## Proteins in a sorted CD10-negative, TCRγδ-low T lineage subset from human postnatal thymus (1 to 510 of 3063)

T lineage cells were sorted from human postnatal thymus, and this sample is the subset with low TCRγδ staining that lacks CD10. In the human thymus, a minor TCRαβ pathway marked by CD10 and PD-1 gives rise to agonist-selected precursors of intraepithelial T cells, so CD10-negative cells mainly represent other thymocytes, including the conventional pathway. Whole cell pellets were lysed in urea, digested with trypsin and measured by label-free shotgun proteomics.

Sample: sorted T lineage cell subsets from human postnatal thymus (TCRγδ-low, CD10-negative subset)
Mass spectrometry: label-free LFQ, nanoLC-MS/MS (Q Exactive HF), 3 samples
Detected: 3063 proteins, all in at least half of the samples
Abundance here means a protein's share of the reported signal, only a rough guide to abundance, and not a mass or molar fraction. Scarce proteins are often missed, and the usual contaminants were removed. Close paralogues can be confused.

ACTG1 Actin, cytoplasmic 2	42000 ppm
H4C1 Histone H4	29000 ppm
MYH9 Myosin-9	15000 ppm
GAPDH Glyceraldehyde-3-phosphate dehydrogenase	15000 ppm
H3C1/H3-5/H3-4 Histone H3.1	14000 ppm
VIM Vimentin	12000 ppm
LCP1 Plastin-2	12000 ppm
H2BC14/H2BC15/H2BC9/… Histone H2B type 1-M	11000 ppm
H1-2 Histone H1.2	11000 ppm
H2AC20/H2AC18 Histone H2A type 2-C	11000 ppm
HNRNPA2B1 Heterogeneous nuclear ribonucleoproteins A2/B1	9100 ppm
ENO1 Alpha-enolase	8600 ppm
LMNB1 Lamin-B1	8400 ppm
TUBB Tubulin beta chain	8200 ppm
CFL1 Cofilin-1	7800 ppm
HSP90AB1 Heat shock protein HSP 90-beta	7200 ppm
CORO1A Coronin-1A	7000 ppm
EEF1A1/EEF1A1P5 Elongation factor 1-alpha 1	6800 ppm
HSPA8 Heat shock cognate 71 kDa protein	6700 ppm
TUBA1B Tubulin alpha-1B chain	6600 ppm
H1-5 Histone H1.5	6600 ppm
ANXA6 Annexin A6	6400 ppm
HMGB1/HMGB1P1 High mobility group protein B1	6100 ppm
PPIA Peptidyl-prolyl cis-trans isomerase A	5900 ppm
PFN1 Profilin-1	5700 ppm
HNRNPU Heterogeneous nuclear ribonucleoprotein U	5500 ppm
YWHAZ 14-3-3 protein zeta/delta	5400 ppm
ARHGDIB Rho GDP-dissociation inhibitor 2	5100 ppm
ALDOA Fructose-bisphosphate aldolase A	5100 ppm
HNRNPA1 Heterogeneous nuclear ribonucleoprotein A1	5000 ppm
PGK1 Phosphoglycerate kinase 1	4900 ppm
TPI1 Triosephosphate isomerase	4800 ppm
NCL Nucleolin	4300 ppm
HSP90AA1 Heat shock protein HSP 90-alpha	4200 ppm
HNRNPK Heterogeneous nuclear ribonucleoprotein K	4200 ppm
EEF2 Elongation factor 2	4000 ppm
PKM Pyruvate kinase PKM	3900 ppm
ATP5F1B ATP synthase F(1) complex subunit beta, mitochondrial	3900 ppm
ACTN1 Alpha-actinin-1	3800 ppm
TKT Transketolase	3700 ppm
HNRNPM Heterogeneous nuclear ribonucleoprotein M	3600 ppm
HNRNPA3 Heterogeneous nuclear ribonucleoprotein A3	3600 ppm
LDHA L-lactate dehydrogenase A chain	3400 ppm
XRCC5 X-ray repair cross-complementing protein 5	3200 ppm
LDHB L-lactate dehydrogenase B chain	3200 ppm
MSN Moesin	3200 ppm
CALM3/CALM2/CALM1 Calmodulin-3	3100 ppm
PRKDC DNA-dependent protein kinase catalytic subunit	3100 ppm
WDR1 WD repeat-containing protein 1	3100 ppm
TLN1 Talin-1	2900 ppm
ATP5F1A ATP synthase F(1) complex subunit alpha, mitochondrial	2900 ppm
NPM1 Nucleophosmin	2900 ppm
YWHAB 14-3-3 protein beta/alpha	2900 ppm
ACTC1/ACTG2/ACTA2/… Actin, alpha cardiac muscle 1	2800 ppm
HNRNPD Heterogeneous nuclear ribonucleoprotein D0	2800 ppm
HSPD1 60 kDa heat shock protein, mitochondrial	2700 ppm
XRCC6 X-ray repair cross-complementing protein 6	2700 ppm
TMSB4X Thymosin beta-4	2700 ppm
UBA1 Ubiquitin-like modifier-activating enzyme 1	2700 ppm
HNRNPC Heterogeneous nuclear ribonucleoproteins C1/C2	2600 ppm
CAP1 Adenylyl cyclase-associated protein 1	2600 ppm
FLNA Filamin-A	2500 ppm
HNRNPL Heterogeneous nuclear ribonucleoprotein L	2500 ppm
VCP Transitional endoplasmic reticulum ATPase	2500 ppm
IQGAP1 Ras GTPase-activating-like protein IQGAP1	2500 ppm
HMGB2 High mobility group protein B2	2400 ppm
PRDX1 Peroxiredoxin-1	2400 ppm
SET/SETSIP Protein SET	2400 ppm
PDIA3 Protein disulfide-isomerase A3	2400 ppm
MACROH2A1 Core histone macro-H2A.1	2400 ppm
IDH2 Isocitrate dehydrogenase [NADP], mitochondrial	2400 ppm
NUMA1 Nuclear mitotic apparatus protein 1	2300 ppm
DHX9 ATP-dependent RNA helicase A	2300 ppm
SFPQ Splicing factor, proline- and glutamine-rich	2300 ppm
SOD1 Superoxide dismutase [Cu-Zn]	2300 ppm
DDX39B Spliceosome RNA helicase DDX39B	2300 ppm
HNRNPH1 Heterogeneous nuclear ribonucleoprotein H	2200 ppm
PARP1 Poly [ADP-ribose] polymerase 1	2200 ppm
SPTAN1 Spectrin alpha chain, non-erythrocytic 1	2100 ppm
PTPRC Receptor-type tyrosine-protein phosphatase C	2100 ppm
PCBP1 Poly(rC)-binding protein 1	2100 ppm
TAGLN2 Transgelin-2	2100 ppm
PSME1 Proteasome activator complex subunit 1	2100 ppm
PEBP1 Phosphatidylethanolamine-binding protein 1	2100 ppm
ACTR3 Actin-related protein 3	2000 ppm
CLTC Clathrin heavy chain 1	2000 ppm
TPM4 Tropomyosin alpha-4 chain	2000 ppm
PARK7 Parkinson disease protein 7	2000 ppm
HSPA5 Endoplasmic reticulum chaperone BiP	2000 ppm
RPS27A/UBA52/UBB/… Ubiquitin-ribosomal protein eS31 fusion protein	1900 ppm
NONO Non-POU domain-containing octamer-binding protein	1900 ppm
TRIM28 Transcription intermediary factor 1-beta	1900 ppm
HNRNPUL2 Heterogeneous nuclear ribonucleoprotein U-like protein 2	1900 ppm
ILF3 Interleukin enhancer-binding factor 3	1900 ppm
HNRNPR Heterogeneous nuclear ribonucleoprotein R	1900 ppm
MDH2 Malate dehydrogenase, mitochondrial	1900 ppm
MYL6 Myosin light polypeptide 6	1800 ppm
YWHAE 14-3-3 protein epsilon	1800 ppm
RBBP4 Histone-binding protein RBBP4	1800 ppm
ANP32A Acidic leucine-rich nuclear phosphoprotein 32 family member A	1800 ppm
RPL4 Large ribosomal subunit protein uL4	1700 ppm
UQCRB Cytochrome b-c1 complex subunit 7	1700 ppm
HCLS1 Hematopoietic lineage cell-specific protein	1700 ppm
HP1BP3 Heterochromatin protein 1-binding protein 3	1700 ppm
SEPTIN9 Septin-9	1700 ppm
PRDX2 Peroxiredoxin-2	1700 ppm
MATR3 Matrin-3	1700 ppm
GDI2 Rab GDP dissociation inhibitor beta	1600 ppm
GPI Glucose-6-phosphate isomerase	1600 ppm
RAC2 Ras-related C3 botulinum toxin substrate 2	1600 ppm
STIP1 Stress-induced-phosphoprotein 1	1600 ppm
EVL Ena/VASP-like protein	1600 ppm
SPTBN1 Spectrin beta chain, non-erythrocytic 1	1500 ppm
DDX5 Probable ATP-dependent RNA helicase DDX5	1500 ppm
SRSF3 Serine/arginine-rich splicing factor 3	1500 ppm
PTBP1 Polypyrimidine tract-binding protein 1	1500 ppm
HNRNPF Heterogeneous nuclear ribonucleoprotein F	1500 ppm
ARPC1B Actin-related protein 2/3 complex subunit 1B	1500 ppm
ADA Adenosine deaminase	1500 ppm
PSME2 Proteasome activator complex subunit 2	1500 ppm
CLIC1 Chloride intracellular channel protein 1	1500 ppm
PGAM1 Phosphoglycerate mutase 1	1500 ppm
CALR Calreticulin	1500 ppm
RPSA Small ribosomal subunit protein uS2	1400 ppm
CCT8 T-complex protein 1 subunit theta	1400 ppm
SLC25A6 ADP/ATP translocase 3	1400 ppm
LSP1 Lymphocyte-specific protein 1	1400 ppm
H2BC21/H2BC3/H2BC17/… Histone H2B type 2-E	1400 ppm
YWHAQ 14-3-3 protein theta	1400 ppm
RBMX RNA-binding motif protein, X chromosome	1400 ppm
RPS3A Small ribosomal subunit protein eS1	1400 ppm
RCC2 Protein RCC2	1400 ppm
EIF4A1 Eukaryotic initiation factor 4A-I	1400 ppm
TMPO Lamina-associated polypeptide 2, isoform alpha	1400 ppm
HSP90B1 Endoplasmin	1300 ppm
RAN GTP-binding nuclear protein Ran	1300 ppm
PTPN6 Tyrosine-protein phosphatase non-receptor type 6	1300 ppm
CAPZA1 F-actin-capping protein subunit alpha-1	1300 ppm
H2AZ1 Histone H2A.Z	1300 ppm
PRPF8 Pre-mRNA-processing-splicing factor 8	1300 ppm
ARPC2 Actin-related protein 2/3 complex subunit 2	1300 ppm
GANAB Neutral alpha-glucosidase AB	1300 ppm
RPS8 Small ribosomal subunit protein eS8	1300 ppm
FUBP1 Far upstream element-binding protein 1	1300 ppm
RACK1 Small ribosomal subunit protein RACK1	1200 ppm
MYL12B Myosin regulatory light chain 12B	1200 ppm
ACTR2 Actin-related protein 2	1200 ppm
PLEC Plectin	1200 ppm
GSTP1 Glutathione S-transferase P	1200 ppm
IFI16 Gamma-interferon-inducible protein 16	1200 ppm
RPL3 Large ribosomal subunit protein uL3	1200 ppm
SNRNP200 U5 small nuclear ribonucleoprotein 200 kDa helicase	1200 ppm
RPLP2 Large ribosomal subunit protein P2	1200 ppm
CCT2 T-complex protein 1 subunit beta	1200 ppm
SRSF1 Serine/arginine-rich splicing factor 1	1200 ppm
COTL1 Coactosin-like protein	1200 ppm
PABPC1 Polyadenylate-binding protein 1	1200 ppm
ANP32B Acidic leucine-rich nuclear phosphoprotein 32 family member B	1100 ppm
DDX17 Probable ATP-dependent RNA helicase DDX17	1100 ppm
HSPA9 Stress-70 protein, mitochondrial	1100 ppm
GNAI2 Guanine nucleotide-binding protein G(i) subunit alpha-2	1100 ppm
IL16 Pro-interleukin-16	1100 ppm
CAND1 Cullin-associated NEDD8-dissociated protein 1	1100 ppm
APEX1 DNA repair nuclease/redox regulator APEX1	1100 ppm
RFX1 MHC class II regulatory factor RFX1	1100 ppm
ACO2 Aconitate hydratase, mitochondrial	1100 ppm
ARHGDIA Rho GDP-dissociation inhibitor 1	1100 ppm
SEPTIN6 Septin-6	1100 ppm
LMNB2 Lamin-B2	1100 ppm
CCT5 T-complex protein 1 subunit epsilon	1100 ppm
H1-10 Histone H1.10	1100 ppm
STAT1 Signal transducer and activator of transcription 1-alpha/beta	1100 ppm
RPL7A Large ribosomal subunit protein eL8	1100 ppm
ATP5IF1 ATPase inhibitor, mitochondrial	1100 ppm
PPP2R1A Serine/threonine-protein phosphatase 2A 65 kDa regulatory subunit A alpha isoform	1100 ppm
CBX3 Chromobox protein homolog 3	1000 ppm
EIF5A/EIF5AL1 Eukaryotic translation initiation factor 5A-1	1000 ppm
TUFM Elongation factor Tu, mitochondrial	1000 ppm
GMFG Glia maturation factor gamma	1000 ppm
CANX Calnexin	1000 ppm
STMN1 Stathmin	1000 ppm
SF3B2 Splicing factor 3B subunit 2	1000 ppm
SEPTIN1 Septin-1	1000 ppm
EZR Ezrin	990 ppm
KPNB1 Importin subunit beta-1	990 ppm
KHSRP Far upstream element-binding protein 2	990 ppm
SF3B3 Splicing factor 3B subunit 3	990 ppm
TUBB4B Tubulin beta-4B chain	970 ppm
SNRPD2 Small nuclear ribonucleoprotein Sm D2	970 ppm
SRSF7 Serine/arginine-rich splicing factor 7	960 ppm
SUB1 Activated RNA polymerase II transcriptional coactivator p15	960 ppm
SEPTIN7 Septin-7	950 ppm
ATIC Bifunctional purine biosynthesis protein ATIC	940 ppm
P4HB Protein disulfide-isomerase	930 ppm
PA2G4 Proliferation-associated protein 2G4	930 ppm
TALDO1 Transaldolase	930 ppm
MDH1 Malate dehydrogenase, cytoplasmic	920 ppm
RPL5 Large ribosomal subunit protein uL18	920 ppm
LBR Delta(14)-sterol reductase LBR	900 ppm
PRPF19 Pre-mRNA-processing factor 19	900 ppm
HSPE1 10 kDa heat shock protein, mitochondrial	900 ppm
RPS4X Small ribosomal subunit protein eS4, X isoform	900 ppm
HDGF Hepatoma-derived growth factor	890 ppm
CAPZB F-actin-capping protein subunit beta	880 ppm
RPS3 Small ribosomal subunit protein uS3	880 ppm
CCT3 T-complex protein 1 subunit gamma	880 ppm
KHDRBS1 KH domain-containing, RNA-binding, signal transduction-associated protein 1	870 ppm
EEF1D Elongation factor 1-delta	870 ppm
RPL8 Large ribosomal subunit protein uL2	860 ppm
PSMA5 Proteasome subunit alpha type-5	860 ppm
DHX15 ATP-dependent RNA helicase DHX15	860 ppm
SAMHD1 Deoxynucleoside triphosphate triphosphohydrolase SAMHD1	860 ppm
PPP1CA Serine/threonine-protein phosphatase PP1-alpha catalytic subunit	850 ppm
SNRPD3 Small nuclear ribonucleoprotein Sm D3	850 ppm
SRSF2 Serine/arginine-rich splicing factor 2	850 ppm
EFTUD2 116 kDa U5 small nuclear ribonucleoprotein component	850 ppm
BANF1 Barrier-to-autointegration factor	850 ppm
RPL13 Large ribosomal subunit protein eL13	840 ppm
TCP1 T-complex protein 1 subunit alpha	840 ppm
SYNCRIP Heterogeneous nuclear ribonucleoprotein Q	840 ppm
RPS7 Small ribosomal subunit protein eS7	830 ppm
NAP1L4 Nucleosome assembly protein 1-like 4	830 ppm
THRAP3 Thyroid hormone receptor-associated protein 3	820 ppm
RPL10A Large ribosomal subunit protein uL1	820 ppm
ANXA11 Annexin A11	820 ppm
TWF2 Twinfilin-2	820 ppm
ILF2 Interleukin enhancer-binding factor 2	810 ppm
H3-3A Histone H3.3	810 ppm
FABP5 Fatty acid-binding protein 5	810 ppm
XPO1 Exportin-1	810 ppm
RPL6 Large ribosomal subunit protein eL6	800 ppm
CNDP2 Cytosolic non-specific dipeptidase	800 ppm
RPN1 Dolichyl-diphosphooligosaccharide--protein glycosyltransferase subunit 1	780 ppm
RALY RNA-binding protein Raly	770 ppm
SF3B1 Splicing factor 3B subunit 1	770 ppm
TRA2B Transformer-2 protein homolog beta	760 ppm
HINT1 Adenosine 5'-monophosphoramidase HINT1	760 ppm
ARHGEF1 Rho guanine nucleotide exchange factor 1	760 ppm
RNF213 E3 ubiquitin-protein ligase RNF213	760 ppm
FLNB Filamin-B	750 ppm
RPS12 Small ribosomal subunit protein eS12	750 ppm
PRDX5 Peroxiredoxin-5, mitochondrial	750 ppm
ALYREF THO complex subunit 4	750 ppm
DDB1 DNA damage-binding protein 1	750 ppm
CCT6A T-complex protein 1 subunit zeta	740 ppm
LASP1 LIM and SH3 domain protein 1	740 ppm
RPL7 Large ribosomal subunit protein uL30	740 ppm
RPL19 Large ribosomal subunit protein eL19	730 ppm
FBL rRNA 2'-O-methyltransferase fibrillarin	730 ppm
VDAC1 Non-selective voltage-gated ion channel VDAC1	720 ppm
TPR Nucleoprotein TPR	720 ppm
MIF Macrophage migration inhibitory factor	720 ppm
EEF1G Elongation factor 1-gamma	710 ppm
PLIN3 Perilipin-3	710 ppm
H3C15 Histone H3.2	710 ppm
RPS11 Small ribosomal subunit protein uS17	710 ppm
SLFN5 Schlafen family member 5	710 ppm
RPL17 Large ribosomal subunit protein uL22	710 ppm
DBI Acyl-CoA-binding protein	700 ppm
PAK2 Serine/threonine-protein kinase PAK 2	700 ppm
GSR Glutathione reductase, mitochondrial	700 ppm
ST13/ST13P4/ST13P5 Hsc70-interacting protein	700 ppm
HSPA4 Heat shock 70 kDa protein 4	700 ppm
NASP Nuclear autoantigenic sperm protein	700 ppm
MYO1G Unconventional myosin-Ig	700 ppm
CHD4 Chromodomain-helicase-DNA-binding protein 4	700 ppm
H2AC21 Histone H2A type 2-B	690 ppm
YWHAG 14-3-3 protein gamma	690 ppm
RPS14 Small ribosomal subunit protein uS11	690 ppm
LCP2 Lymphocyte cytosolic protein 2	690 ppm
HNRNPUL1 Heterogeneous nuclear ribonucleoprotein U-like protein 1	690 ppm
ARPC3 Actin-related protein 2/3 complex subunit 3	690 ppm
PRKCSH Glucosidase 2 subunit beta	680 ppm
DGKA Diacylglycerol kinase alpha	680 ppm
SH3BGRL3 SH3 domain-binding glutamic acid-rich-like protein 3	680 ppm
SSB Lupus La protein	680 ppm
RPS2 Small ribosomal subunit protein uS5	680 ppm
RPS19 Small ribosomal subunit protein eS19	680 ppm
PYGB Glycogen phosphorylase, brain form	680 ppm
TOP2B DNA topoisomerase 2-beta	680 ppm
LPXN Leupaxin	670 ppm
SERPINB9 Serpin B9	670 ppm
U2AF2 Splicing factor U2AF 65 kDa subunit	660 ppm
AK2 Adenylate kinase 2, mitochondrial	660 ppm
PSIP1 PC4 and SFRS1-interacting protein	660 ppm
PGD 6-phosphogluconate dehydrogenase, decarboxylating	660 ppm
CSTB Cystatin-B	660 ppm
NME2/NME2P1 Nucleoside diphosphate kinase B	660 ppm
HSPB1 Heat shock protein beta-1	650 ppm
CCT4 T-complex protein 1 subunit delta	650 ppm
PGM2 Phosphopentomutase	650 ppm
PSMD3 26S proteasome non-ATPase regulatory subunit 3	650 ppm
DYNC1H1 Cytoplasmic dynein 1 heavy chain 1	640 ppm
DDX1 ATP-dependent RNA helicase DDX1	640 ppm
TPM3 Tropomyosin alpha-3 chain	640 ppm
UBA2 SUMO-activating enzyme subunit 2	640 ppm
PDIA4 Protein disulfide-isomerase A4	640 ppm
ARPC4 Actin-related protein 2/3 complex subunit 4	640 ppm
NUTF2 Nuclear transport factor 2	630 ppm
PRMT1 Protein arginine N-methyltransferase 1	630 ppm
CS Citrate synthase, mitochondrial	630 ppm
HNRNPA0 Heterogeneous nuclear ribonucleoprotein A0	620 ppm
RPL10 Large ribosomal subunit protein uL16	620 ppm
TOP1 DNA topoisomerase 1	620 ppm
ELAVL1 ELAV-like protein 1	620 ppm
RPS6 Small ribosomal subunit protein eS6	620 ppm
AHCY Adenosylhomocysteinase	620 ppm
PCBP2 Poly(rC)-binding protein 2	610 ppm
NHERF1 Na(+)/H(+) exchange regulatory cofactor NHE-RF1	610 ppm
SF3A3 Splicing factor 3A subunit 3	610 ppm
EIF3A Eukaryotic translation initiation factor 3 subunit A	610 ppm
CCT7 T-complex protein 1 subunit eta	610 ppm
SF3A1 Splicing factor 3A subunit 1	600 ppm
ABRACL Costars family protein ABRACL	600 ppm
HADHA Trifunctional enzyme subunit alpha, mitochondrial	600 ppm
SUN2 SUN domain-containing protein 2	600 ppm
CYRIB CYFIP-related Rac1 interactor B	600 ppm
SND1 Staphylococcal nuclease domain-containing protein 1	590 ppm
SMC1A Structural maintenance of chromosomes protein 1A	590 ppm
RTCB RNA-splicing ligase RtcB homolog	590 ppm
ACTN4 Alpha-actinin-4	590 ppm
PCNA Proliferating cell nuclear antigen	590 ppm
GLUD1/GLUD2 Glutamate dehydrogenase 1, mitochondrial	590 ppm
RPS18 Small ribosomal subunit protein uS13	580 ppm
SRP14 Signal recognition particle 14 kDa protein	580 ppm
AKR1B1 Aldo-keto reductase family 1 member B1	580 ppm
ARF1 ADP-ribosylation factor 1	580 ppm
HCFC1 Host cell factor 1	580 ppm
FKBP5 Peptidyl-prolyl cis-trans isomerase FKBP5	580 ppm
SRSF6 Serine/arginine-rich splicing factor 6	580 ppm
GNB1 Guanine nucleotide-binding protein G(I)/G(S)/G(T) subunit beta-1	580 ppm
SUPT16H FACT complex subunit SPT16	570 ppm
RPL21 Large ribosomal subunit protein eL21	570 ppm
ADH5 Alcohol dehydrogenase class-3	570 ppm
PSMD1 26S proteasome non-ATPase regulatory subunit 1	570 ppm
DBN1 Drebrin	570 ppm
USP7 Ubiquitin carboxyl-terminal hydrolase 7	570 ppm
B2M Beta-2-microglobulin	560 ppm
RPLP0/RPLP0P6 Large ribosomal subunit protein uL10	560 ppm
GTF2I General transcription factor II-I	560 ppm
PSMA6 Proteasome subunit alpha type-6	560 ppm
USP5 Ubiquitin carboxyl-terminal hydrolase 5	550 ppm
FUS RNA-binding protein FUS	550 ppm
PRDX6 Peroxiredoxin-6	550 ppm
PRDX3 Thioredoxin-dependent peroxide reductase, mitochondrial	550 ppm
UBTF Nucleolar transcription factor 1	550 ppm
NOP56 Nucleolar protein 56	550 ppm
SERBP1 SERPINE1 mRNA-binding protein 1	550 ppm
UBE2N/UBE2NL Ubiquitin-conjugating enzyme E2 N	550 ppm
PSMA3 Proteasome subunit alpha type-3	540 ppm
DEK Protein DEK	540 ppm
LUC7L2 Putative RNA-binding protein Luc7-like 2	540 ppm
COX5A Cytochrome c oxidase subunit 5A, mitochondrial	540 ppm
RPL23A Large ribosomal subunit protein uL23	540 ppm
SNRPD1 Small nuclear ribonucleoprotein Sm D1	540 ppm
SRP72 Signal recognition particle subunit SRP72	540 ppm
PPA1 Inorganic pyrophosphatase	540 ppm
HK1 Hexokinase-1	540 ppm
PSMA7 Proteasome subunit alpha type-7	540 ppm
DPYSL2 Dihydropyrimidinase-related protein 2	530 ppm
RPS28 Small ribosomal subunit protein eS28	530 ppm
RPS21 Small ribosomal subunit protein eS21	530 ppm
LTA4H Leukotriene A-4 hydrolase	530 ppm
DBNL Drebrin-like protein	530 ppm
ACAP1 Arf-GAP with coiled-coil, ANK repeat and PH domain-containing protein 1	520 ppm
RPS9 Small ribosomal subunit protein uS4	520 ppm
SAFB Scaffold attachment factor B1	520 ppm
PTGES3 Prostaglandin E synthase 3	520 ppm
FKBP4 Peptidyl-prolyl cis-trans isomerase FKBP4	510 ppm
HNRNPDL Heterogeneous nuclear ribonucleoprotein D-like	510 ppm
EIF4A3 Eukaryotic initiation factor 4A-III	510 ppm
DDX3X ATP-dependent RNA helicase DDX3X	510 ppm
RECQL ATP-dependent DNA helicase Q1	510 ppm
RPS13 Small ribosomal subunit protein uS15	510 ppm
G6PD Glucose-6-phosphate 1-dehydrogenase	500 ppm
SLC25A5 ADP/ATP translocase 2	500 ppm
RHOA Transforming protein RhoA	500 ppm
SLC25A3 Solute carrier family 25 member 3	490 ppm
PSMA1 Proteasome subunit alpha type-1	490 ppm
SMC3 Structural maintenance of chromosomes protein 3	490 ppm
DOCK2 Dedicator of cytokinesis protein 2	490 ppm
MAPRE1 Microtubule-associated protein RP/EB family member 1	490 ppm
PSMD2 26S proteasome non-ATPase regulatory subunit 2	490 ppm
RPA1 Replication protein A 70 kDa DNA-binding subunit	490 ppm
RPL26L1 Ribosomal protein uL24-like	490 ppm
ACLY ATP-citrate synthase	490 ppm
ATP2A3 Sarcoplasmic/endoplasmic reticulum calcium ATPase 3	490 ppm
HDAC1 Histone deacetylase 1	490 ppm
RUVBL2 RuvB-like 2	490 ppm
RPS15 Small ribosomal subunit protein uS19	490 ppm
CCAR2 Cell cycle and apoptosis regulator protein 2	490 ppm
RPL15 Large ribosomal subunit protein eL15	490 ppm
EEF1B2 Elongation factor 1-beta	490 ppm
RPL27 Large ribosomal subunit protein eL27	480 ppm
BCLAF1 Bcl-2-associated transcription factor 1	480 ppm
ARHGAP45 Rho GTPase-activating protein 45	480 ppm
TXN Thioredoxin	480 ppm
PSMA4 Proteasome subunit alpha type-4	480 ppm
EPRS1 Bifunctional glutamate/proline--tRNA ligase	480 ppm
ANXA5 Annexin A5	480 ppm
SNU13 NHP2-like protein 1	480 ppm
PAICS Bifunctional phosphoribosylaminoimidazole carboxylase/phosphoribosylaminoimidazole succinocarboxamide synthetase	480 ppm
RBM8A RNA-binding protein 8A	480 ppm
UBE2I SUMO-conjugating enzyme UBC9	480 ppm
ZAP70 Tyrosine-protein kinase ZAP-70	470 ppm
SRP9 Signal recognition particle 9 kDa protein	470 ppm
DAZAP1 DAZ-associated protein 1	470 ppm
RPL22 Large ribosomal subunit protein eL22	470 ppm
ESYT1 Extended synaptotagmin-1	470 ppm
OTUB1 Ubiquitin thioesterase OTUB1	470 ppm
RPLP1 Large ribosomal subunit protein P1	470 ppm
MTPN Myotrophin	470 ppm
CSK Tyrosine-protein kinase CSK	460 ppm
COPB2 Coatomer subunit beta'	460 ppm
ESD S-formylglutathione hydrolase	460 ppm
SEPTIN2 Septin-2	460 ppm
CAPG Macrophage-capping protein	450 ppm
SDHA Succinate dehydrogenase [ubiquinone] flavoprotein subunit, mitochondrial	450 ppm
EIF4H Eukaryotic translation initiation factor 4H	450 ppm
EWSR1 RNA-binding protein EWS	450 ppm
CNN2 Calponin-2	450 ppm
RPL23 Large ribosomal subunit protein uL14	450 ppm
CPNE1 Copine-1	450 ppm
PDCD4 Programmed cell death protein 4	450 ppm
ACIN1 Apoptotic chromatin condensation inducer in the nucleus	450 ppm
SRRT Serrate RNA effector molecule homolog	450 ppm
EIF2S3/EIF2S3B Eukaryotic translation initiation factor 2 subunit 3	450 ppm
RPL30 Large ribosomal subunit protein eL30	450 ppm
MTA2 Metastasis-associated protein MTA2	450 ppm
RBM3 RNA-binding protein 3	450 ppm
TAF15 TATA-binding protein-associated factor 2N	450 ppm
FERMT3 Fermitin family homolog 3	440 ppm
LRPPRC Leucine-rich PPR motif-containing protein, mitochondrial	440 ppm
STAT5A Signal transducer and activator of transcription 5A	440 ppm
RPL12 Large ribosomal subunit protein uL11	440 ppm
RBBP7 Histone-binding protein RBBP7	440 ppm
TES Testin	440 ppm
S100A11 Protein S100-A11	440 ppm
PUF60 Poly(U)-binding-splicing factor PUF60	440 ppm
RUVBL1 RuvB-like 1	440 ppm
PPM1G Protein phosphatase 1G	440 ppm
UQCRC1 Cytochrome b-c1 complex subunit 1, mitochondrial	440 ppm
PSMD11 26S proteasome non-ATPase regulatory subunit 11	440 ppm
GOT2 Aspartate aminotransferase, mitochondrial	440 ppm
FKBP1A Peptidyl-prolyl cis-trans isomerase FKBP1A	440 ppm
CDC42 Cell division control protein 42 homolog	440 ppm
CAT Catalase	430 ppm
NPEPPS Puromycin-sensitive aminopeptidase	430 ppm
TBCA Tubulin-specific chaperone A	430 ppm
RPL31 Large ribosomal subunit protein eL31	430 ppm
ANXA1 Annexin A1	430 ppm
UGGT1 UDP-glucose:glycoprotein glucosyltransferase 1	430 ppm
RPL18 Large ribosomal subunit protein eL18	430 ppm
PRKAR1A cAMP-dependent protein kinase type I-alpha regulatory subunit	430 ppm
ECHS1 Enoyl-CoA hydratase, mitochondrial	430 ppm
EIF3C/EIF3CL Eukaryotic translation initiation factor 3 subunit C	430 ppm
NOP58 Nucleolar protein 58	430 ppm
COPA Coatomer subunit alpha	420 ppm
PSMC3 26S proteasome regulatory subunit 6A	420 ppm
PPP2CA Serine/threonine-protein phosphatase 2A catalytic subunit alpha isoform	420 ppm
DNAJC8 DnaJ homolog subfamily C member 8	420 ppm
PDCD6IP Programmed cell death 6-interacting protein	420 ppm
SRRM2 Serine/arginine repetitive matrix protein 2	420 ppm
RPL13A Large ribosomal subunit protein uL13	420 ppm
RNH1 Ribonuclease inhibitor	420 ppm
SH2D1A SH2 domain-containing protein 1A	420 ppm
RPL14 Large ribosomal subunit protein eL14	420 ppm
PHB1 Prohibitin 1	420 ppm
YWHAH 14-3-3 protein eta	420 ppm
GRAP2 GRB2-related adapter protein 2	420 ppm
SF1 Splicing factor 1	420 ppm
RPS20 Small ribosomal subunit protein uS10	410 ppm
SAE1 SUMO-activating enzyme subunit 1	410 ppm
TARDBP TAR DNA-binding protein 43	410 ppm
RPS17 Small ribosomal subunit protein eS17	410 ppm
LCK Tyrosine-protein kinase Lck	410 ppm
IMMT MICOS complex subunit MIC60	410 ppm
ERH Enhancer of rudimentary homolog	410 ppm
DPP3 Dipeptidyl peptidase 3	410 ppm
UGP2 UTP--glucose-1-phosphate uridylyltransferase	410 ppm
DKC1 H/ACA ribonucleoprotein complex subunit DKC1	410 ppm
MX1 Interferon-induced GTP-binding protein Mx1	410 ppm
DARS1 Aspartate--tRNA ligase, cytoplasmic	400 ppm
PSAP Prosaposin	400 ppm
SNRPA1 U2 small nuclear ribonucleoprotein A'	400 ppm
U2AF1 Splicing factor U2AF 35 kDa subunit	400 ppm
ADAR Double-stranded RNA-specific adenosine deaminase	400 ppm
PDS5A Sister chromatid cohesion protein PDS5 homolog A	400 ppm
PSMD13 26S proteasome non-ATPase regulatory subunit 13	400 ppm
NAP1L1 Nucleosome assembly protein 1-like 1	400 ppm
COX4I1 Cytochrome c oxidase subunit 4 isoform 1, mitochondrial	400 ppm
CTSD Cathepsin D	400 ppm
AIP AH receptor-interacting protein	400 ppm
RPL27A Large ribosomal subunit protein uL15	390 ppm
YBX1 Y-box-binding protein 1	390 ppm
PSMC4 26S proteasome regulatory subunit 6B	390 ppm
ARPC5 Actin-related protein 2/3 complex subunit 5	390 ppm
FEN1 Flap endonuclease 1	390 ppm
RBM14 RNA-binding protein 14	390 ppm
RPS16 Small ribosomal subunit protein uS9	390 ppm
SATB1 DNA-binding protein SATB1	390 ppm
YARS1 Tyrosine--tRNA ligase, cytoplasmic	390 ppm
LEF1/TCF7L2 Lymphoid enhancer-binding factor 1	390 ppm
APRT Adenine phosphoribosyltransferase	390 ppm
EIF3B Eukaryotic translation initiation factor 3 subunit B	390 ppm
BUB3 Mitotic checkpoint protein BUB3	390 ppm
ZYX Zyxin	390 ppm
CTBP1 C-terminal-binding protein 1	380 ppm
MCM6 DNA replication licensing factor MCM6	380 ppm
ACADM Medium-chain specific acyl-CoA dehydrogenase, mitochondrial	380 ppm

The most abundant proteins are what a small, nucleus-rich lymphocyte would be expected to contain: cytoplasmic actin, core and linker histones, and glycolytic enzymes. Leukocyte-specific cytoskeletal proteins such as plastin-2, coronin-1A and Rho GDP-dissociation inhibitor 2 also rank high. Nuclear proteins such as lamin-B1, several hnRNPs and the DNA repair proteins XRCC5 and PRKDC are also prominent. Values are each protein's share of the total measured intensity, not absolute amounts.